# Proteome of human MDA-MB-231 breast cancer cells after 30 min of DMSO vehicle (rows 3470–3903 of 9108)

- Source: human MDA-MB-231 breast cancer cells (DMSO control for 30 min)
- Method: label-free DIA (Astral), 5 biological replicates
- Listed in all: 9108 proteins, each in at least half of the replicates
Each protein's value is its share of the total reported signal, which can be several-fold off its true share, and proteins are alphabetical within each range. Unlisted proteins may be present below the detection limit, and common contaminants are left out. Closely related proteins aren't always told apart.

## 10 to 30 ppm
- AAMP
- ABCC1
- ABLIM1
- ACADSB
- ACOX3
- ACYP2
- ADAM8
- ADISSP
- AFAP1
- AGPAT2
- AKAP8
- ALG6
- ALKBH5
- ANAPC13
- ANAPC16
- ANKRD28
- ANKRD54
- APBB2
- APCDD1L
- ARHGAP22
- ARHGEF10
- ARHGEF12
- ARK2N
- ARMC10
- ARPIN
- ASF1A
- ASF1B
- ATAD2
- ATF6B
- ATG16L1
- ATP2B3
- ATP2C1
- ATP6V1D
- ATPAF2
- ATRX
- AURKB
- B4GALT1
- BABAM1
- BAIAP2L1
- BCKDHA
- BCL7C
- BCR
- BIRC2
- BIRC6
- BRD2
- BTN3A3
- C1orf122
- CAMK1D
- CASP8
- CCDC25
- CCDC86
- CCDC9
- CCP110
- CCZ1B/CCZ1
- CD276
- CD99
- CDC123
- CDC16
- CDC42EP1
- CDK7
- CENPE
- CEP41
- CEPT1
- CERT1
- CFAP20
- CHRAC1
- CLASP2
- CLN3
- CMAS
- CMSS1
- CNOT2
- CNOT7
- COA7
- COMMD10
- CPT2
- CRELD2
- CRNKL1
- CSNK1D
- CTDSPL2
- CTPS2
- CTSC
- CTSS
- CUL3
- CUSTOS
- CWC27
- CWF19L1
- CYBC1
- CYP2U1
- CYTH2
- DCP1A
- DDB2
- DDX10
- DDX52
- DENND4C
- DHRS1
- DHRS7B
- DHX36
- DIAPH2
- DIAPH3
- DIDO1
- DNAAF10
- DNAJB12
- DNAJC1
- DNAJC10
- DNAJC2
- DOP1B
- DPF2
- DVL3
- DYM
- EGLN1
- EHBP1
- EHBP1L1
- EIF4EBP1
- ELMOD2
- ELOA
- ELP6
- EMC3
- EPDR1
- EPM2AIP1
- ERAL1
- ERCC6L
- ERI1
- ERI3
- ERLEC1
- EXOC6B
- FAM114A2
- FAM118B
- FAM210A
- FAR1
- FAT1
- FDFT1
- FECH
- FLYWCH2
- FNBP4
- FOXK1
- FPGS
- FRMD6
- FYCO1
- GAA
- GABARAPL2
- GALM
- GALNT1
- GALNT5
- GALNT6
- GCC2
- GEMIN4
- GET4
- GGA3
- GHITM
- GINS2
- GLMN
- GLRX
- GLTP
- GLYR1
- GNAO1
- GNL3L
- GOPC
- GPAA1
- GPATCH8
- GTF2E2
- GTF2H2
- GTF2H4
- GTF2H5
- GTF3C4
- GTPBP1
- HAUS7
- HAUS8
- HEATR5B
- HELLS
- HIP1
- HLA-DPB1
- HOMER3
- HS1BP3
- HS2ST1
- HTRA1
- ICMT
- IER3IP1
- IFT74
- IMPDH1
- IMUP
- INPP1
- INPPL1
- ISCA2
- ISCU
- ITM2C
- ITPRID2
- KAT7
- KCTD14
- KDM3B
- KDM4B
- KEAP1
- KIF14
- KIF1B
- KIF22
- KIF3B
- KLC4
- KTI12
- LAMA5
- LAMC1
- LBH
- LCLAT1
- LEO1
- LIG4
- LIPA
- LMAN2L
- LRRC8A
- LRWD1
- LSG1
- LTV1
- MAK16
- MAN1B1
- MAP3K20
- MAX
- MCAM
- MCCC1
- MDC1
- MDN1
- MED8
- MFSD10
- MGAT2
- MGME1
- MICA
- MICU2
- MMAB
- MOCS2
- MPP1
- MRM3
- MRPL55
- MRPS17
- MRPS26
- MRPS5
- MRRF
- MT-ND5
- MTCL2
- MTHFD1L
- MTX3
- MYEF2
- MYO9B
- NCOA6
- NCOR1
- NCS1
- NDUFB6
- NDUFC1
- NDUFV3
- NELFA
- NEMF
- NFIC
- NFYA
- NGDN
- NGFR
- NHEJ1
- NIPBL
- NLE1
- NOL10
- NR2F2
- NRAS
- NSD2
- NSRP1
- NSUN6
- NT5DC2
- NUF2
- OGFRL1
- OTULIN
- PANX1
- PAPOLA
- PCID2
- PDPK1
- PDPR
- PELO
- PELP1
- PFN2
- PGPEP1
- PHF3
- PIP4P1
- PKP2
- PLPP1
- PLSCR3
- PLXNA1
- POGZ
- POLE
- POLR1G
- POM121
- POMP
- POP1
- POP7
- PPFIA1
- PPHLN1
- PPIL3
- PPIL4
- PPP1R11
- PPWD1
- PRIM1
- PRORP
- PRSS23
- PRXL2B
- PSEN1
- PSME3IP1
- PTDSS2
- PTER
- PTGR2
- PTPN14
- PTPRK
- PTPRM
- PTTG1IP
- RAB23
- RAB27A
- RAB43
- RABGAP1L
- RABGGTA
- RABGGTB
- RABL6
- RBBP5
- RBM22
- RDH14
- REEP3
- REEP4
- RFC1
- RHOT1
- RIDA
- RNASEH2A
- RNASEH2B
- RNF113A
- ROMO1
- RPAP1
- RPS6KA4
- RRM2B
- RSRC2
- RUNX1
- RUSF1
- RWDD4
- RXRB
- SCD
- SCPEP1
- SDAD1
- SDC4
- SDHAF2
- SEC14L2
- SEC24A
- SENP3
- SERPINB8
- SHC1
- SLC12A6
- SLC27A4
- SLC30A7
- SLC4A1AP
- SMURF2
- SMYD2
- SNTB2
- SNX27
- SORBS2
- SORBS3
- SOS1
- SOX9
- SPAG1
- SPTBN2
- SS18
- SSH3
- STAG2
- STK17A
- STK3
- STRBP
- STRN4
- STX10
- SUPV3L1
- SVIP
- SYNM
- SZRD1
- TACC1
- TAGLN
- TAOK3
- TASOR
- TAX1BP1
- TBC1D10A
- TBC1D17
- TBC1D4
- TBCEL
- TBK1
- TCEAL3
- TFB1M
- TFIP11
- TGFB2
- THNSL1
- TIGAR
- TIMM10
- TIMM17B
- TIMP3
- TJAP1
- TMEM59
- TMEM87A
- TNIP1
- TOE1
- TPRG1L
- TRAF6
- TRAPPC10
- TRAPPC4
- TRIAP1
- TRIM33
- TRIM44
- TRMT1
- TRUB1
- TSPAN6
- TUBGCP4
- TUBGCP6
- TWSG1
- UBA7
- UBAC2
- UBE3A
- UBE4B
- UBXN4
- UGT8
- USP47
- USP8
- UTP14A
- UTP3
- UTP6
- UXS1
- VAV2
- VPS51
- WAC
- WAPL
- WASF1
- WASHC3
- WDHD1
- WDR36
- WDR46
- WDR74
- WLS
- XRN1
- ZC3HAV1L
- ZMAT2
- ZMYM3
- ZMYM4
- ZNF326
- ZNF638